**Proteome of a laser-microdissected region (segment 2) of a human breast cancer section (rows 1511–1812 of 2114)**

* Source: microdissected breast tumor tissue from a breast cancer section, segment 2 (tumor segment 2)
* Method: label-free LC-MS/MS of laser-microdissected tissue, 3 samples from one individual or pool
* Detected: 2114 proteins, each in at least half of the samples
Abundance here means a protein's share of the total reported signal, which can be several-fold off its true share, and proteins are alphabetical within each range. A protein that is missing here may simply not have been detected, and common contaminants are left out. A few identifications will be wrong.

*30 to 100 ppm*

| symbol | name |
| --- | --- |
| ADRM1 | Proteasomal ubiquitin receptor ADRM1 |
| ALDH3A2 | Aldehyde dehydrogenase family 3 member A2 |
| AP3M1 | AP-3 complex subunit mu-1 |
| ARFIP2 | Arfaptin-2 |
| BCAT2 | Branched-chain-amino-acid aminotransferase, mitochondrial |
| CD47 | Leukocyte surface antigen CD47 |
| CD63 | CD63 antigen |
| CHORDC1 | Cysteine and histidine-rich domain-containing protein 1 |
| CNN3 | Calponin-3 |
| COPS2 | COP9 signalosome complex subunit 2 |
| COX6C | Cytochrome c oxidase subunit 6C |
| CST3 | Cystatin-C |
| CUL3 | Cullin-3 |
| CYCS | Cytochrome c |
| DBN1 | Drebrin |
| DDX21 | Nucleolar RNA helicase 2 |
| DHRS2 | Dehydrogenase/reductase SDR family member 2, mitochondrial |
| DIABLO | Diablo IAP-binding mitochondrial protein |
| DIAPH1 | Protein diaphanous homolog 1 |
| DUSP3 | Dual specificity protein phosphatase 3 |
| ECHDC3 | Enoyl-CoA hydratase domain-containing protein 3, mitochondrial |
| EIF3K | Eukaryotic translation initiation factor 3 subunit K |
| ERO1A | ERO1-like protein alpha |
| FEN1 | Flap endonuclease 1 |
| FNTA | Protein farnesyltransferase/geranylgeranyltransferase type-1 subunit alpha |
| GMPS | GMP synthase [glutamine-hydrolyzing] |
| GNAS | Guanine nucleotide-binding protein G(s) subunit alpha isoforms short |
| GOLGA2 | Golgin subfamily A member 2 |
| GPNMB | Transmembrane glycoprotein NMB |
| GPRC5A | Retinoic acid-induced protein 3 |
| GPS1 | COP9 signalosome complex subunit 1 |
| HCFC1 | Host cell factor 1 |
| HIBCH | 3-hydroxyisobutyryl-CoA hydrolase, mitochondrial |
| HINT2 | Adenosine 5'-monophosphoramidase HINT2 |
| IDE | Insulin-degrading enzyme |
| IFI16 | Gamma-interferon-inducible protein 16 |
| IFIT5 | Interferon-induced protein with tetratricopeptide repeats 5 |
| IL6ST | Interleukin-6 receptor subunit beta |
| IPO4 | Importin-4 |
| ISG20 | Interferon-stimulated gene 20 kDa protein |
| ISOC1 | Isochorismatase domain-containing protein 1 |
| IST1 | IST1 homolog |
| LGALS9/LGALS9B/LGALS9C | Galectin-9 |
| LIG3 | DNA ligase 3 |
| ME1 | NADP-dependent malic enzyme |
| MNDA | Myeloid cell nuclear differentiation antigen |
| MOGS | Mannosyl-oligosaccharide glucosidase |
| MTAP | S-methyl-5'-thioadenosine phosphorylase |
| MXRA5 | Matrix-remodeling-associated protein 5 |
| NCBP1 | Nuclear cap-binding protein subunit 1 |
| NCSTN | Nicastrin |
| NDUFA8 | NADH dehydrogenase [ubiquinone] 1 alpha subcomplex subunit 8 |
| NDUFB4 | NADH dehydrogenase [ubiquinone] 1 beta subcomplex subunit 4 |
| NDUFS7 | NADH dehydrogenase [ubiquinone] iron-sulfur protein 7, mitochondrial |
| NEK9 | Serine/threonine-protein kinase Nek9 |
| NIPSNAP3A | Protein NipSnap homolog 3A |
| OGFR | Opioid growth factor receptor |
| PAXX | Protein PAXX |
| PDLIM7 | PDZ and LIM domain protein 7 |
| PFDN4 | Prefoldin subunit 4 |
| PFDN5 | Prefoldin subunit 5 |
| PLGRKT | Plasminogen receptor (KT) |
| PPM1G | Protein phosphatase 1G |
| PREP | Prolyl endopeptidase |
| PRPF6 | Pre-mRNA-processing factor 6 |
| PSMD10 | 26S proteasome non-ATPase regulatory subunit 10 |
| PTGR1 | Prostaglandin reductase 1 |
| PTK2 | Focal adhesion kinase 1 |
| QSOX1 | Sulfhydryl oxidase 1 |
| RANBP2 | E3 SUMO-protein ligase RanBP2 |
| RANGAP1 | Ran GTPase-activating protein 1 |
| RCN2 | Reticulocalbin-2 |
| RNASE7 | Ribonuclease 7 |
| SAR1B | Small COPII coat GTPase SAR1B |
| SCYL1 | N-terminal kinase-like protein |
| SEC16A | Protein transport protein Sec16A |
| SEC63 | Translocation protein SEC63 homolog |
| SERPINB9 | Serpin B9 |
| SLC25A10 | Mitochondrial dicarboxylate carrier |
| SLK | STE20-like serine/threonine-protein kinase |
| SNX3 | Sorting nexin-3 |
| SNX9 | Sorting nexin-9 |
| STX7 | Syntaxin-7 |
| SUCLA2 | Succinate--CoA ligase [ADP-forming] subunit beta, mitochondrial |
| SULT1A1/SULT1A2 | Sulfotransferase 1A1 |
| SULT2B1 | Sulfotransferase 2B1 |
| TCERG1 | Transcription elongation regulator 1 |
| TIAL1/TIA1 | Nucleolysin TIAR |
| TIMM13 | Mitochondrial import inner membrane translocase subunit Tim13 |
| TOMM34 | Mitochondrial import receptor subunit TOM34 |
| TSFM | Elongation factor Ts, mitochondrial |
| UBA5 | Ubiquitin-like modifier-activating enzyme 5 |
| VWA1 | von Willebrand factor A domain-containing protein 1 |
| ZNF207 | BUB3-interacting and GLEBS motif-containing protein ZNF207 |

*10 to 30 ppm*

| gene name | description |
| --- | --- |
| A2ML1 | Alpha-2-macroglobulin-like protein 1 |
| ACADS | Short-chain specific acyl-CoA dehydrogenase, mitochondrial |
| ADPRS | ADP-ribosylhydrolase ARH3 |
| AGPAT3 | 1-acyl-sn-glycerol-3-phosphate acyltransferase gamma |
| AIP | AH receptor-interacting protein |
| ALDH1A1 | Aldehyde dehydrogenase 1A1 |
| ALDH5A1 | Succinate-semialdehyde dehydrogenase, mitochondrial |
| ALYREF | THO complex subunit 4 |
| ANXA9 | Annexin A9 |
| AP1G1 | AP-1 complex subunit gamma-1 |
| ARF5 | ADP-ribosylation factor 5 |
| ARF6 | ADP-ribosylation factor 6 |
| ARFGEF2 | Brefeldin A-inhibited guanine nucleotide-exchange protein 2 |
| ARL1 | ADP-ribosylation factor-like protein 1 |
| AS3MT | Arsenite methyltransferase |
| ATP1B3 | Sodium/potassium-transporting ATPase subunit beta-3 |
| ATP5MK | ATP synthase F(0) complex subunit k, mitochondrial |
| ATP6V1C1 | V-type proton ATPase subunit C 1 |
| ATP6V1D | V-type proton ATPase subunit D |
| BAG1 | BAG family molecular chaperone regulator 1 |
| BCAS2 | Pre-mRNA-splicing factor SPF27 |
| BZW2 | eIF5-mimic protein 1 |
| C8A | Complement component C8 alpha chain |
| C8G | Complement component C8 gamma chain |
| CASP1 | Caspase-1 |
| CAVIN1 | Caveolae-associated protein 1 |
| CD276 | CD276 antigen |
| CD2AP | CD2-associated protein |
| CD46 | Membrane cofactor protein |
| CDS2 | Phosphatidate cytidylyltransferase 2 |
| CELF1 | CUGBP Elav-like family member 1 |
| CISD1 | CDGSH iron-sulfur domain-containing protein 1 |
| CLPP | ATP-dependent Clp protease proteolytic subunit, mitochondrial |
| CLPTM1 | Putative lipid scramblase CLPTM1 |
| COL4A2 | Collagen alpha-2(IV) chain |
| COPS8 | COP9 signalosome complex subunit 8 |
| CORO7 | Coronin-7 |
| COX6B1 | Cytochrome c oxidase subunit 6B1 |
| CRK | Adapter molecule crk |
| CSDE1 | Cold shock domain-containing protein E1 |
| CUL1 | Cullin-1 |
| DDX19B/DDX19A | ATP-dependent RNA helicase DDX19B |
| DDX23 | Probable ATP-dependent RNA helicase DDX23 |
| DECR2 | Peroxisomal 2,4-dienoyl-CoA reductase [(3E)-enoyl-CoA-producing] |
| DLAT | Dihydrolipoyllysine-residue acetyltransferase component of pyruvate dehydrogenase complex, mitochondrial |
| DPM1 | Dolichol-phosphate mannosyltransferase subunit 1 |
| DYNC1LI2 | Cytoplasmic dynein 1 light intermediate chain 2 |
| ECE1 | Endothelin-converting enzyme 1 |
| EEF1E1 | Eukaryotic translation elongation factor 1 epsilon-1 |
| EIF5B | Eukaryotic translation initiation factor 5B |
| ELAPOR1 | Endosome/lysosome-associated apoptosis and autophagy regulator 1 |
| ENOPH1 | Enolase-phosphatase E1 |
| ENTPD5 | Nucleoside diphosphate phosphatase ENTPD5 |
| EPCAM | Epithelial cell adhesion molecule |
| EPS8L2 | Epidermal growth factor receptor kinase substrate 8-like protein 2 |
| F13A1 | Coagulation factor XIII A chain |
| FBLN2 | Fibulin-2 |
| FBXO22 | F-box only protein 22 |
| FKBP10 | Peptidyl-prolyl cis-trans isomerase FKBP10 |
| FKBP15 | FK506-binding protein 15 |
| FKBP2 | Peptidyl-prolyl cis-trans isomerase FKBP2 |
| FN3KRP | Ketosamine-3-kinase |
| FXR1 | RNA-binding protein FXR1 |
| G3BP2 | Ras GTPase-activating protein-binding protein 2 |
| GAPVD1 | GTPase-activating protein and VPS9 domain-containing protein 1 |
| GATA3 | Trans-acting T-cell-specific transcription factor GATA-3 |
| GATM | Glycine amidinotransferase, mitochondrial |
| GIMAP4 | GTPase IMAP family member 4 |
| GIPC1 | PDZ domain-containing protein GIPC1 |
| GLA | Alpha-galactosidase A |
| GLB1 | Beta-galactosidase |
| GLTP | Glycolipid transfer protein |
| GMFB | Glia maturation factor beta |
| GMPR | GMP reductase 1 |
| GNB4 | Guanine nucleotide-binding protein subunit beta-4 |
| GNG12 | Guanine nucleotide-binding protein G(I)/G(S)/G(O) subunit gamma-12 |
| GOLPH3 | Golgi phosphoprotein 3 |
| GRIPAP1 | GRIP1-associated protein 1 |
| GRN | Progranulin |
| HAL | Histidine ammonia-lyase |
| HID1 | Protein HID1 |
| HLA-DPA1 | HLA class II histocompatibility antigen, DP alpha 1 chain |
| HPGD | 15-hydroxyprostaglandin dehydrogenase [NAD(+)] |
| HSD17B8 | (3R)-3-hydroxyacyl-CoA dehydrogenase |
| IGHG4 | Immunoglobulin heavy constant gamma 4 |
| IGHV3-7/IGHV3-48/IGHV3-11/… | Immunoglobulin heavy variable 3-7 |
| IQGAP2 | Ras GTPase-activating-like protein IQGAP2 |
| ISYNA1 | Inositol-3-phosphate synthase 1 |
| ITPK1 | Inositol-tetrakisphosphate 1-kinase |
| KLK5 | Kallikrein-5 |
| KPNA1 | Importin subunit alpha-5 |
| KPNA4 | Importin subunit alpha-3 |
| LAMC1 | Laminin subunit gamma-1 |
| LAMP1 | Lysosome-associated membrane glycoprotein 1 |
| LIN7C/LIN7A | Protein lin-7 homolog C |
| LIPA | Lysosomal acid lipase/cholesteryl ester hydrolase |
| LRP1 | Prolow-density lipoprotein receptor-related protein 1 |
| MACF1 | Microtubule-actin cross-linking factor 1, isoforms 1/2/3/4/5 |
| MAP2K2 | Dual specificity mitogen-activated protein kinase kinase 2 |
| MECP2 | Methyl-CpG-binding protein 2 |
| MEMO1 | Protein MEMO1 |
| MFAP2 | Microfibrillar-associated protein 2 |
| MMP2 | 72 kDa type IV collagenase |
| MMUT | Methylmalonyl-CoA mutase, mitochondrial |
| MPDU1 | Mannose-P-dolichol utilization defect 1 protein |
| MYEF2 | Myelin expression factor 2 |
| MYLK | Myosin light chain kinase, smooth muscle |
| MZB1 | Marginal zone B- and B1-cell-specific protein |
| NCCRP1 | F-box only protein 50 |
| NCKAP1 | Nck-associated protein 1 |
| NDUFA5 | NADH dehydrogenase [ubiquinone] 1 alpha subcomplex subunit 5 |
| NDUFA6 | NADH dehydrogenase [ubiquinone] 1 alpha subcomplex subunit 6 |
| NDUFB7 | NADH dehydrogenase [ubiquinone] 1 beta subcomplex subunit 7 |
| NMES1 | Normal mucosa of esophagus-specific gene 1 protein |
| NPEPL1 | Probable aminopeptidase NPEPL1 |
| NUDCD2 | NudC domain-containing protein 2 |
| NUDT9 | ADP-ribose pyrophosphatase, mitochondrial |
| NUP155 | Nuclear pore complex protein Nup155 |
| NUP93 | Nuclear pore complex protein Nup93 |
| ODR4 | Protein odr-4 homolog |
| OPA1 | Dynamin-like GTPase OPA1, mitochondrial |
| OXCT1 | Succinyl-CoA:3-ketoacid coenzyme A transferase 1, mitochondrial |
| OXSR1 | Serine/threonine-protein kinase OSR1 |
| P3H1 | Prolyl 3-hydroxylase 1 |
| PAFAH1B2 | Platelet-activating factor acetylhydrolase IB subunit alpha2 |
| PARP14 | Protein mono-ADP-ribosyltransferase PARP14 |
| PARVA | Alpha-parvin |
| PBDC1 | Protein PBDC1 |
| PCYT1A/PCYT1B | Choline-phosphate cytidylyltransferase A |
| PDAP1 | 28 kDa heat- and acid-stable phosphoprotein |
| PDCL3 | Phosducin-like protein 3 |
| PEPD | Xaa-Pro dipeptidase |
| PFKM | ATP-dependent 6-phosphofructokinase, muscle type |
| PGM3 | Phosphoacetylglucosamine mutase |
| PHYHD1 | Phytanoyl-CoA dioxygenase domain-containing protein 1 |
| PICALM | Phosphatidylinositol-binding clathrin assembly protein |
| PIP4K2C | Phosphatidylinositol 5-phosphate 4-kinase type-2 gamma |
| PMM2 | Phosphomannomutase 2 |
| POLB | DNA polymerase beta |
| PPL | Periplakin |
| PPP2R5A | Serine/threonine-protein phosphatase 2A 56 kDa regulatory subunit alpha isoform |
| PPP2R5D/PPP2R5C | Serine/threonine-protein phosphatase 2A 56 kDa regulatory subunit delta isoform |
| PPP3CA/PPP3CB | Protein phosphatase 3 catalytic subunit alpha |
| PPT1 | Palmitoyl-protein thioesterase 1 |
| PRPS2 | Ribose-phosphate pyrophosphokinase 2 |
| PSMB5 | Proteasome subunit beta type-5 |
| PSME3 | Proteasome activator complex subunit 3 |
| PTGES2 | Prostaglandin E synthase 2 |
| PTPRC | Receptor-type tyrosine-protein phosphatase C |
| RAB21 | Ras-related protein Rab-21 |
| RAB5A | Ras-related protein Rab-5A |
| RAB8A | Ras-related protein Rab-8A |
| RABAC1 | Prenylated Rab acceptor protein 1 |
| RANBP1 | Ran-specific GTPase-activating protein |
| RDH11 | Retinol dehydrogenase 11 |
| RDH14 | Retinol dehydrogenase 14 |
| RETSAT | All-trans-retinol 13,14-reductase |
| RPA3 | Replication protein A 14 kDa subunit |
| RTCA | RNA 3'-terminal phosphate cyclase |
| SAE1 | SUMO-activating enzyme subunit 1 |
| SART3 | Spliceosome associated factor 3, U4/U6 recycling protein |
| SBDS | Ribosome maturation protein SBDS |
| SCAMP1 | Secretory carrier-associated membrane protein 1 |
| SCUBE2/SCUBE1 | Signal peptide, CUB and EGF-like domain-containing protein 2 |
| SDHB | Succinate dehydrogenase [ubiquinone] iron-sulfur subunit, mitochondrial |
| SF3B5 | Splicing factor 3B subunit 5 |
| SF3B6 | Splicing factor 3B subunit 6 |
| SFXN2 | Sideroflexin-2 |
| SKIC8 | Superkiller complex protein 8 |
| SLC44A1 | Choline transporter-like protein 1 |
| SLIRP | SRA stem-loop-interacting RNA-binding protein, mitochondrial |
| SLTM | SAFB-like transcription modulator |
| SMU1 | WD40 repeat-containing protein SMU1 |
| SNRNP40 | U5 small nuclear ribonucleoprotein 40 kDa protein |
| SNRPA | U1 small nuclear ribonucleoprotein A |
| SON | Protein SON |
| SP100/SP140L | Nuclear autoantigen Sp-100 |
| SPTLC1 | Serine palmitoyltransferase 1 |
| SRRM1 | Serine/arginine repetitive matrix protein 1 |
| STK24 | Serine/threonine-protein kinase 24 |
| STK39 | STE20/SPS1-related proline-alanine-rich protein kinase |
| STK4 | Serine/threonine-protein kinase 4 |
| STUB1 | E3 ubiquitin-protein ligase CHIP |
| SUMF2 | Inactive C-alpha-formylglycine-generating enzyme 2 |
| SYPL1 | Synaptophysin-like protein 1 |
| TCIRG1 | V-type proton ATPase 116 kDa subunit a 3 |
| THEM6 | Protein THEM6 |
| THUMPD1 | THUMP domain-containing protein 1 |
| THY1 | Thy-1 membrane glycoprotein |
| TM9SF1 | Transmembrane 9 superfamily member 1 |
| TMEM87A | Transmembrane protein 87A |
| TMX4 | Thioredoxin-related transmembrane protein 4 |
| TOLLIP | Toll-interacting protein |
| TOMM40 | Mitochondrial import receptor subunit TOM40 homolog |
| TP53BP1 | TP53-binding protein 1 |
| TRA2A | Transformer-2 protein homolog alpha |
| TRA2B | Transformer-2 protein homolog beta |
| TRPS1 | Zinc finger transcription factor Trps1 |
| U2AF1/U2AF1L4 | Splicing factor U2AF 35 kDa subunit |
| UBE2Z | Ubiquitin-conjugating enzyme E2 Z |
| UCHL1 | Ubiquitin carboxyl-terminal hydrolase isozyme L1 |
| UCHL5 | Ubiquitin carboxyl-terminal hydrolase isozyme L5 |
| UFC1 | Ubiquitin-fold modifier-conjugating enzyme 1 |
| UFD1 | Ubiquitin recognition factor in ER-associated degradation protein 1 |
| UMPS | Uridine 5'-monophosphate synthase |
| VAMP3 | Vesicle-associated membrane protein 3 |
| VPS28 | Vacuolar protein sorting-associated protein 28 homolog |
| YKT6 | Synaptobrevin homolog YKT6 |